== Protein content of liver from high-fat-fed female mice, with and without androgenization and cannabidiol treatment [1-502 of 4016] ==

Livers were taken from female mice fed a high-fat diet, some of them androgenized with dihydrotestosterone (DHT) from weaning. DHT exposure models polycystic ovary syndrome with metabolic complications. Some androgenized mice were then given cannabidiol (CBD), a non-intoxicating cannabis compound, daily for four weeks. Samples from control, androgenized and CBD-treated animals are pooled here to describe the liver proteome as a whole.

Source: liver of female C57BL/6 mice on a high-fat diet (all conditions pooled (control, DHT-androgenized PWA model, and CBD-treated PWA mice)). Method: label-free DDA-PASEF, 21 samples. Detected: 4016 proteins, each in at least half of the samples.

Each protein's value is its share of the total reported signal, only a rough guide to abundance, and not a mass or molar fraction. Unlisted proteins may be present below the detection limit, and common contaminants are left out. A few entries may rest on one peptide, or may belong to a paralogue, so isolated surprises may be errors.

1. Fabp1 [2.9%]
2. Bhmt [1.9%]
3. Hbb-b1 [1.8%]
4. Rgn [1.5%]
5. Aldob [1.4%]
6. Hmgcs2 [1.2%]
7. Cps1 [1.2%]
8. Prdx6 [1.1%]
9. Gsta3 [1.1%]
10. Hspe1 [1.1%]
11. Cyb5a [1%]
12. Atp5f1b [0.95%]
13. Prdx1 [0.91%]
14. Ca3 [0.86%]
15. Atp5f1a [0.79%]
16. Ddt [0.77%]
17. Etfb [0.72%]
18. Adh1 [0.7%]
19. Rida [0.68%]
20. Actb [0.67%]
21. Aldh2 [0.66%]
22. Mup18/Mup6/Mup11 [0.66%]
23. Cat [0.62%]
24. Krt8 [0.59%]
25. Hba [0.59%]
26. Ass1 [0.57%]
27. Hspa5 [0.55%]
28. Gapdh [0.55%]
29. Cox5b [0.53%]
30. Ahcy [0.5%]
31. Eef1a1 [0.48%]
32. Scp2 [0.46%]
33. Gstm2 [0.46%]
34. Mdh1 [0.45%]
35. Gstm1 [0.45%]
36. Calr [0.44%]
37. Rplp2 [0.44%]
38. Gstp1 [0.44%]
39. Txn [0.44%]
40. Fbp1 [0.44%]
41. Alb [0.44%]
42. Dbi [0.44%]
43. Calm1/Calm2/Calm3 [0.42%]
44. Haao [0.42%]
45. Arg1 [0.41%]
46. Ppia [0.4%]
47. Atp5pd [0.4%]
48. Acaa2 [0.4%]
49. P4hb [0.4%]
50. Hspa9 [0.38%]
51. Pgrmc1 [0.38%]
52. Gnmt [0.38%]
53. Fah [0.38%]
54. Hsp90ab1 [0.38%]
55. Atp5me [0.38%]
56. Pdia3 [0.37%]
57. Atp5po [0.36%]
58. Sord [0.36%]
59. Aldh1l1 [0.35%]
60. Hpd [0.34%]
61. Apoe [0.3%]
62. H1-4 [0.3%]
63. H2ac4/H2ac6/H2ac7/… [0.3%]
64. Hspa8 [0.29%]
65. Mat1a [0.29%]
66. Prdx5 [0.28%]
67. Ubb/Ubc/Rps27a/… [0.28%]
68. Hspd1 [0.27%]
69. Atp5f1d [0.27%]
70. H1-3 [0.27%]
71. Idh1 [0.27%]
72. Glo1 [0.26%]
73. Hnrnpa2b1 [0.26%]
74. Glud1 [0.26%]
75. Gpx1 [0.26%]
76. Cox4i1 [0.26%]
77. Krt19 [0.26%]
78. Got2 [0.26%]
79. Acox1 [0.25%]
80. Pcbd1 [0.25%]
81. Cox5a [0.25%]
82. Ak2 [0.25%]
83. Hsp90b1 [0.25%]
84. Krt18 [0.24%]
85. Ldha [0.24%]
86. Akr1c6 [0.23%]
87. Aldh6a1 [0.23%]
88. Sod1 [0.22%]
89. Rps19 [0.22%]
90. Ces1d [0.22%]
91. Ndrg2 [0.21%]
92. Hadhb [0.21%]
93. Selenbp1 [0.21%]
94. Eno1 [0.2%]
95. Ugt1a9 [0.2%]
96. Ttc36 [0.2%]
97. Pgk1 [0.2%]
98. Sdhb [0.19%]
99. Phb1 [0.19%]
100. Rps25 [0.19%]
101. Apoa1 [0.19%]
102. Aldh1a1 [0.18%]
103. Pebp1 [0.18%]
104. Gstz1 [0.18%]
105. Dzank1 [0.18%]
106. Acat1 [0.18%]
107. Tkfc [0.18%]
108. Acat2 [0.18%]
109. Pc [0.18%]
110. Mif [0.18%]
111. Slc25a5 [0.18%]
112. Ppa1 [0.18%]
113. Ndufa4 [0.17%]
114. Tubb4b [0.17%]
115. Fau [0.17%]
116. Otc [0.17%]
117. Hadh [0.17%]
118. Tpi1 [0.17%]
119. Ppib [0.17%]
120. Ces3b [0.17%]
121. Abhd14b [0.17%]
122. Pbld2 [0.16%]
123. Tst [0.16%]
124. Dad1 [0.16%]
125. Mtco2 [0.16%]
126. Aldh1a7 [0.16%]
127. Sod2 [0.15%]
128. Ugt2b17 [0.15%]
129. Cse1l [0.15%]
130. Mtatp8 [0.15%]
131. H2bc7/H2bc14/H2bc3/… [0.15%]
132. Eef2 [0.15%]
133. Grhpr [0.15%]
134. Acaa1b [0.14%]
135. Acadm [0.14%]
136. Rdh7 [0.14%]
137. Ces3a [0.14%]
138. Uqcrb [0.14%]
139. Glul [0.14%]
140. Srsf3 [0.14%]
141. Etfa [0.14%]
142. Fasn [0.14%]
143. Prdx3 [0.13%]
144. Pdia6 [0.13%]
145. Kif21b [0.13%]
146. Decr1 [0.13%]
147. Mdh2 [0.13%]
148. Ak3 [0.13%]
149. Cox7a2 [0.13%]
150. Ftl1 [0.13%]
151. Anxa5 [0.13%]
152. Pah [0.13%]
153. Uqcrc1 [0.13%]
154. Ces1f [0.13%]
155. Mup2 [0.12%]
156. Slc25a13 [0.12%]
157. Rps28 [0.12%]
158. Cyc1 [0.12%]
159. Psme1 [0.12%]
160. Uox [0.12%]
161. Gpd1 [0.12%]
162. Ctsd [0.12%]
163. Uqcrfs1 [0.12%]
164. Q91V76 – Ester hydrolase C11orf54 homolog [0.12%]
165. Mrps26 [0.11%]
166. Ssr1 [0.11%]
167. Cyp2d10 [0.11%]
168. Hint1 [0.11%]
169. Cox6b1 [0.11%]
170. Tuba1b [0.11%]
171. Eef1b [0.11%]
172. Ephx2 [0.11%]
173. Aldh4a1 [0.11%]
174. Prdx2 [0.11%]
175. Got1 [0.11%]
176. Ces2e [0.11%]
177. Mup3 [0.11%]
178. Aco2 [0.1%]
179. Dlst [0.1%]
180. Lrrc59 [0.1%]
181. Gstm3 [0.1%]
182. Sardh [0.1%]
183. Aldoa [0.1%]
184. Nipsnap1 [0.1%]
185. Acsl5 [0.099%]
186. Rpl22 [0.099%]
187. Cyb5r3 [0.099%]
188. Eef1d [0.097%]
189. Adk [0.097%]
190. Park7 [0.097%]
191. Qdpr [0.097%]
192. Eef1g [0.097%]
193. Cs [0.095%]
194. Nme2 [0.094%]
195. Ndufb10 [0.094%]
196. Rpsa [0.093%]
197. Urah [0.093%]
198. Rps9 [0.093%]
199. Rps18 [0.091%]
200. Prkcsh [0.091%]
201. Nherf1 [0.09%]
202. Ywhaz [0.09%]
203. Atp5mf [0.089%]
204. Mgst1 [0.089%]
205. H4c1 [0.088%]
206. Asl [0.086%]
207. Aldh9a1 [0.086%]
208. Akr1a1 [0.085%]
209. Rpl6 [0.085%]
210. Cyp2e1 [0.085%]
211. Rpl26 [0.085%]
212. Hadha [0.084%]
213. Inmt [0.084%]
214. Srsf1 [0.083%]
215. Fxyd1 [0.082%]
216. Ywhab [0.081%]
217. Ttr [0.08%]
218. Ces2a [0.08%]
219. Cox6c [0.079%]
220. Ugp2 [0.079%]
221. Cyp2c29 [0.078%]
222. Suclg2 [0.078%]
223. Rps14 [0.078%]
224. Atp5f1c [0.078%]
225. Cyp2c54 [0.077%]
226. Ndufb8 [0.077%]
227. Pdia2 [0.076%]
228. Ces1 [0.076%]
229. Etfdh [0.076%]
230. Vim [0.075%]
231. Acadl [0.075%]
232. Dmgdh [0.075%]
233. Tuba4a [0.075%]
234. Rpl27a [0.075%]
235. Cox7c [0.072%]
236. Fh [0.069%]
237. Rps3 [0.068%]
238. Pdia4 [0.068%]
239. Mthfd1 [0.067%]
240. Rps12 [0.067%]
241. Oat [0.067%]
242. Rpl12 [0.066%]
243. Gpt [0.066%]
244. Aldh7a1 [0.066%]
245. Acsl1 [0.066%]
246. Vcp [0.066%]
247. Rpl7 [0.066%]
248. Vapb [0.066%]
249. Ehhadh [0.066%]
250. Ube2n [0.066%]
251. B2m [0.065%]
252. Cmpk1 [0.065%]
253. Rpl4 [0.065%]
254. Rpl31 [0.065%]
255. Gsto1 [0.065%]
256. Ndufv2 [0.064%]
257. Cyp27a1 [0.064%]
258. Aass [0.063%]
259. Sar1b [0.063%]
260. Hnrnpk [0.063%]
261. Adh7 [0.063%]
262. Atp5pb [0.062%]
263. Hibadh [0.062%]
264. Dlat [0.062%]
265. Atp1b1 [0.062%]
266. Eif5a [0.061%]
267. Pgm1 [0.061%]
268. Bphl [0.061%]
269. Acsm1 [0.061%]
270. Rpl23a [0.061%]
271. Galm [0.061%]
272. Rpn1 [0.061%]
273. Slc27a2 [0.06%]
274. Ftcd [0.06%]
275. Hint2 [0.06%]
276. Suox [0.06%]
277. Aldh1a2 [0.06%]
278. Cth [0.06%]
279. Serpina1d [0.06%]
280. Fdx1 [0.06%]
281. Ca5a [0.059%]
282. Sec14l2 [0.059%]
283. Ivd [0.059%]
284. Mup20 [0.059%]
285. Pnpo [0.059%]
286. Lactb2 [0.059%]
287. Aldh8a1 [0.058%]
288. Por [0.058%]
289. Ndufa13 [0.058%]
290. Glyat [0.058%]
291. Anxa6 [0.058%]
292. Gulo [0.058%]
293. Pgrmc2 [0.057%]
294. Tkt [0.057%]
295. Rab8a [0.057%]
296. Rdx [0.057%]
297. Pygl [0.056%]
298. Lap3 [0.056%]
299. Me1 [0.056%]
300. Cfl2 [0.055%]
301. Tpm3 [0.055%]
302. Uqcrq [0.054%]
303. Uqcrc2 [0.054%]
304. Khk [0.054%]
305. Esd [0.054%]
306. Mtarc2 [0.054%]
307. Psma7 [0.054%]
308. Ugt1a1 [0.054%]
309. Cep350 [0.053%]
310. Aspdh [0.053%]
311. Bsg [0.053%]
312. Gcdh [0.053%]
313. Pfn1 [0.053%]
314. Cycs [0.052%]
315. Rps20 [0.052%]
316. Phb2 [0.052%]
317. Acaa1a [0.052%]
318. Idh2 [0.051%]
319. Rrbp1 [0.051%]
320. Atp5f1e [0.051%]
321. Rpl18 [0.051%]
322. Atp5mk [0.051%]
323. Rpl27 [0.051%]
324. Fmo5 [0.05%]
325. Mrpl12 [0.05%]
326. Acads [0.05%]
327. Hnrnpa3 [0.05%]
328. Cyp2d9 [0.05%]
329. Pdha1 [0.05%]
330. Lamp2 [0.05%]
331. Fkbp2 [0.05%]
332. Pcbp1 [0.05%]
333. Timm13 [0.049%]
334. Acadvl [0.049%]
335. Blvrb [0.049%]
336. Pbld1 [0.049%]
337. Pipox [0.049%]
338. Bckdha [0.048%]
339. Gstk1 [0.048%]
340. Slc25a3 [0.048%]
341. Cbr1 [0.048%]
342. Hgd [0.048%]
343. Slc27a5 [0.048%]
344. Ndufa2 [0.048%]
345. Pkm [0.047%]
346. Rplp1 [0.047%]
347. Rab11b [0.047%]
348. Tf [0.047%]
349. Rpl7a [0.047%]
350. Asgr1 [0.047%]
351. Pgls [0.047%]
352. Hagh [0.047%]
353. Rpl11 [0.047%]
354. Comt [0.046%]
355. Shmt2 [0.046%]
356. Aldh3a2 [0.046%]
357. Hmgb1 [0.046%]
358. Hoga1 [0.046%]
359. Hsd11b1 [0.046%]
360. Stip1 [0.046%]
361. Snd1 [0.046%]
362. Fabp5 [0.046%]
363. Eci1 [0.046%]
364. Rps8 [0.045%]
365. Cyp2d26 [0.045%]
366. Aadac [0.045%]
367. Reep6 [0.045%]
368. Ephx1 [0.045%]
369. Hsd17b4 [0.045%]
370. Hdlbp [0.045%]
371. Naca [0.045%]
372. Psmd4 [0.044%]
373. Prss33 [0.044%]
374. Ctsz [0.044%]
375. Bdh1 [0.044%]
376. Hsp90aa1 [0.044%]
377. Ndufc2 [0.044%]
378. Rpl13 [0.043%]
379. Tubb2a [0.043%]
380. Csad [0.043%]
381. Eci3 [0.043%]
382. Mttp [0.043%]
383. Cct8 [0.043%]
384. Srsf2 [0.043%]
385. Sucla2 [0.043%]
386. Clta [0.042%]
387. Spr [0.042%]
388. Rplp0 [0.042%]
389. Chchd3 [0.042%]
390. Msra [0.042%]
391. S100a13 [0.042%]
392. Cryz [0.042%]
393. Dld [0.042%]
394. Ddost [0.042%]
395. Gstt1 [0.041%]
396. Ube2v1 [0.041%]
397. Ybx1 [0.041%]
398. Acsf2 [0.041%]
399. Rps6 [0.041%]
400. Eftud2 [0.041%]
401. Ugt2a3 [0.04%]
402. Slc25a23 [0.04%]
403. Hmgcl [0.04%]
404. Lypla1 [0.04%]
405. Adh5 [0.04%]
406. Dynll2 [0.04%]
407. Rps3a [0.04%]
408. Lgals9 [0.04%]
409. Sigmar1 [0.04%]
410. Stard10 [0.039%]
411. Ndufb3 [0.039%]
412. Nudt7 [0.039%]
413. Hsd17b10 [0.039%]
414. Pklr [0.039%]
415. Ndufs4 [0.039%]
416. Echs1 [0.039%]
417. Shmt1 [0.039%]
418. Tufm [0.038%]
419. Cnpy2 [0.038%]
420. Rad23b [0.038%]
421. Maob [0.038%]
422. Hnrnpd [0.038%]
423. Canx [0.038%]
424. Ddx17 [0.038%]
425. Slc25a20 [0.038%]
426. Akr1c13 [0.038%]
427. Agxt [0.038%]
428. Gm4952 [0.038%]
429. Rack1 [0.038%]
430. Cpt2 [0.037%]
431. Fus [0.037%]
432. Mettl26 [0.037%]
433. Ndufs1 [0.037%]
434. Ywhag [0.037%]
435. Uroc1 [0.037%]
436. Ndufb2 [0.036%]
437. Cyp2a12 [0.036%]
438. Ndufa8 [0.036%]
439. Sec61b [0.036%]
440. Mmut [0.036%]
441. Akr7a2 [0.036%]
442. Vapa [0.036%]
443. C3 [0.036%]
444. Psma5 [0.036%]
445. Gbe1 [0.035%]
446. Vdac1 [0.035%]
447. Myl6 [0.035%]
448. Anp32a [0.035%]
449. Nit2 [0.035%]
450. Ywhae [0.035%]
451. Atp5mg [0.035%]
452. Nme1 [0.035%]
453. Rps5 [0.035%]
454. Cstb [0.035%]
455. Dbt [0.035%]
456. H2-K1 [0.035%]
457. Trappc3 [0.035%]
458. Sult1a1 [0.035%]
459. Tpm2 [0.035%]
460. Mug1 [0.035%]
461. Loxhd1 [0.034%]
462. Acp1 [0.034%]
463. Eif4a2 [0.034%]
464. Pgam1 [0.034%]
465. H1-5 [0.034%]
466. Tmem205 [0.034%]
467. Chdh [0.034%]
468. Tecr [0.034%]
469. Fga [0.034%]
470. Atp1a1 [0.034%]
471. Gatd3 [0.033%]
472. Ddah1 [0.033%]
473. Ndufa12 [0.033%]
474. Pabpc1 [0.033%]
475. Arpc5 [0.033%]
476. Ndufb5 [0.033%]
477. Aldh1b1 [0.033%]
478. Grpel1 [0.033%]
479. Taldo1 [0.033%]
480. Acad11 [0.033%]
481. Rab7a [0.033%]
482. Mcts1 [0.033%]
483. Fabp2 [0.033%]
484. Hnrnpab [0.032%]
485. St13 [0.032%]
486. Rab1a [0.032%]
487. Aox3 [0.032%]
488. Hnrnpu [0.032%]
489. Rpl19 [0.032%]
490. Rps15a [0.032%]
491. Cndp2 [0.032%]
492. Psma1 [0.032%]
493. Kcnn1 [0.031%]
494. Rps16 [0.031%]
495. Abcd3 [0.031%]
496. Acox2 [0.031%]
497. Rpl13a [0.031%]
498. Erp44 [0.031%]
499. Ncl [0.03%]
500. Rps4x [0.03%]
501. Coq9 [0.03%]
502. Ganab [0.03%]

The most abundant proteins are typical of hepatocytes: liver fatty acid-binding protein, betaine–homocysteine methyltransferase, aldolase B, the ketogenic enzyme Hmgcs2, and the urea cycle enzymes Cps1, Ass1 and Arg1. Haemoglobin chains rank high because liver holds a lot of blood. Keratin 8 is a normal hepatocyte intermediate filament, not skin contamination.